**Metabolites in amniotic fluid of vehicle-treated pregnant rats (negative-mode LC-MS)**

As vehicle controls in a study of the phthalate plasticizer DEHP, pregnant rats consumed a corn-oil wafer each day for five days. Amniotic fluid was taken by syringe from the gestational sacs after dissection of the uterine horns, and small molecules were profiled by reversed-phase LC-MS in negative ion mode, which favours organic acids and fatty acids.

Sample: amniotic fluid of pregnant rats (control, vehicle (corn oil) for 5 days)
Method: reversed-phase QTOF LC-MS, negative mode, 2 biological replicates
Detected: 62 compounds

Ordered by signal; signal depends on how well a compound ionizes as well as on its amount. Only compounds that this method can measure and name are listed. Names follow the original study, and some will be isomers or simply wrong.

| rank | molecule |
| --- | --- |
| 1 | Pantothenic acid |
| 2 | Phenylalanine |
| 3 | 4-Methyl-2-oxopentanoic acid |
| 4 | Isoleucine |
| 5 | Pyroglutamic acid |
| 6 | Citric acid |
| 7 | Isocitric acid |
| 8 | 3-Methyl-2-oxopentanoic acid |
| 9 | Docosahexaenoic acid |
| 10 | Succinic acid |
| 11 | Hyodeoxycholic acid |
| 12 | Tryptophan |
| 13 | Xanthine |
| 14 | Mevalonic acid |
| 15 | 3-Hydroxy-3-methylglutaric acid |
| 16 | Uridine |
| 17 | Uric acid |
| 18 | Arachidonic acid |
| 19 | N-Acetylalanine |
| 20 | Tyrosine |
| 21 | N-Acetylneuraminic acid |
| 22 | trans-Aconitic acid |
| 23 | 2-Hydroxy-3-methylbutyric acid |
| 24 | Malic acid |
| 25 | Orotic acid |
| 26 | Deoxyuridine |
| 27 | Stearic acid |
| 28 | Palmitic acid |
| 29 | Maleic acid |
| 30 | Salicylic acid |
| 31 | 3-(4-Hydroxyphenyl)lactic acid |
| 32 | 2-Methylmaleic acid |
| 33 | Oleic acid |
| 34 | Gluconic acid |
| 35 | Citramalic acid |
| 36 | cis-Aconitic acid |
| 37 | 4-Acetamidobutanoic acid |
| 38 | 2-Hydroxyisobutyric acid |
| 39 | Pyruvic acid |
| 40 | Pterin |
| 41 | LPE 18:0 |
| 42 | Glyceric acid |
| 43 | 3-Ureidopropionic acid |
| 44 | Linoleic acid |
| 45 | N-Acetylglycine |
| 46 | Benzoic acid |
| 47 | Glutaric acid |
| 48 | O-Succinylhomoserine |
| 49 | Thymidine |
| 50 | Biotin |
| 51 | Myristic acid |
| 52 | 4-Hydroxybenzoic acid |
| 53 | N-Acetylphenylalanine |
| 54 | Hippuric acid |
| 55 | Adipic acid |
| 56 | Palmitoleic acid |
| 57 | N-Acetylleucine |
| 58 | Heptadecanoic acid |
| 59 | S-Adenosylhomocysteine |
| 60 | Azelaic acid |
| 61 | Lysine |
| 62 | UMP |

Pantothenic acid and phenylalanine lead. The branched-chain keto acids 4-methyl-2-oxopentanoic and 3-methyl-2-oxopentanoic acid, which arise from leucine and isoleucine breakdown, also rank high. Citric acid cycle intermediates (citrate, isocitrate, succinate, malate) and the long-chain polyunsaturated fatty acids docosahexaenoic and arachidonic acid are also prominent. Hyodeoxycholic acid is a secondary bile acid best known from pig bile.